Sugars and small organic acids in fasting plasma of SPIROMICS participants without COPD (HILIC negative-ion panel)

SPIROMICS is a cohort of middle-aged and older adults, mostly with at least 20 pack-years of smoking, designed to study chronic obstructive pulmonary disease. Fasting plasma from participants without COPD was profiled by hydrophilic interaction chromatography with negative-ion electrospray, which retains very polar compounds such as sugars, sugar acids and short dicarboxylic acids.

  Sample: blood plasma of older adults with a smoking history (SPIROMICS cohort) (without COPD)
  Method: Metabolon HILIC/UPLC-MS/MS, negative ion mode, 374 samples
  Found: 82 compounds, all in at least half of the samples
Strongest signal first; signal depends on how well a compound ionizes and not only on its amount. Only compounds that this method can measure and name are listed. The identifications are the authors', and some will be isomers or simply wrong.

| rank | molecule |
| --- | --- |
| 1 | Glucose |
| 2 | Threonic acid |
| 3 | Erythronic acid (tentative) |
| 4 | 2-Oxoglutaric acid |
| 5 | 2-Hydroxybutyric acid or 2-Hydroxyisobutyric acid |
| 6 | Glyceric acid |
| 7 | Succinic acid |
| 8 | Quinic acid |
| 9 | 2,3-Dihydroxybutyric acid |
| 10 | Mannose |
| 11 | Gluconic acid |
| 12 | Ribulonic acid or Xylulonic acid or Lyxonic acid (tentative) |
| 13 | myo-Inositol |
| 14 | Allantoin |
| 15 | Arabonic acid or Xylonic acid |
| 16 | N-Acetylglycine |
| 17 | Salicylic acid |
| 18 | N-Acetylserine |
| 19 | Fructose |
| 20 | Ribonic acid |
| 21 | 3-Hydroxyisobutyric acid |
| 22 | Mannonic acid (tentative) |
| 23 | Glucuronic acid |
| 24 | Ascorbic acid 2-sulfate |
| 25 | Ethylmalonic acid |
| 26 | Mannitol or Sorbitol |
| 27 | Xanthine |
| 28 | Gulonic acid (tentative) |
| 29 | Malonic acid |
| 30 | 5-Acetylamino-6-amino-3-methyluracil |
| 31 | alpha-Ketoglutaramate (tentative) |
| 32 | 3,4-Dihydroxybutyric acid |
| 33 | 3-Hydroxy-3-methylglutaric acid |
| 34 | 4-Pyridoxic acid |
| 35 | 2-Keto-3-deoxygluconic acid |
| 36 | 4-Hydroxy-2-oxoglutaric acid |
| 37 | S-Sulfocysteine |
| 38 | Methylmalonic acid |
| 39 | Fumaric acid |
| 40 | Arabitol or Xylitol |
| 41 | 2-Oxobutyric acid |
| 42 | Perfluorooctanesulfonic acid |
| 43 | Orotic acid |
| 44 | 3-Hydroxyhexanoic acid |
| 45 | 2-Oxooctanoic acid |
| 46 | Galactonic acid |
| 47 | FA 7:1;DC (tentative) |
| 48 | Erythritol |
| 49 | Dihydroorotic acid |
| 50 | Urocanic acid |
| 51 | Pentonic acid (tentative) |
| 52 | 1,6-Anhydroglucose |
| 53 | Decadienedioic acid |
| 54 | Maleic acid |
| 55 | 2,3-Dihydroxyisovaleric acid |
| 56 | Citraconic acid or Glutaconic acid |
| 57 | 3-Methylglutaconic acid |
| 58 | 3-Hydroxyadipic acid (tentative) |
| 59 | Glutaric acid |
| 60 | 2-Hydroxyphenylacetic acid |
| 61 | Orotidine |
| 62 | 5-Acetylamino-6-formylamino-3-methyluracil |
| 63 | Guanidoacetic acid |
| 64 | Methylsuccinic acid |
| 65 | Dihydrocaffeic acid sulfate |
| 66 | Homocitrulline |
| 67 | N-Acetylglutamine |
| 68 | 2-Hydroxy-4-(methylthio)butanoic acid |
| 69 | N-Acetylcarnosine |
| 70 | 2-Aminoadipic acid |
| 71 | Arabinose |
| 72 | N-Acetylhistidine |
| 73 | Hydantoin-5-propionic acid |
| 74 | 3-(2-Methoxyethoxy)propanoic acid |
| 75 | allo-Threonine |
| 76 | Maltose |
| 77 | Ribitol |
| 78 | Hypotaurine |
| 79 | Xylose |
| 80 | Succinoyltaurine |
| 81 | Uracil |
| 82 | 3-Methyladipic acid |

Glucose is by far the strongest signal, as expected in plasma. Threonic and erythronic acids, degradation products of ascorbate and other sugars, follow, along with Krebs cycle intermediates such as 2-oxoglutarate and succinate. Salicylic acid likely reflects aspirin use or diet.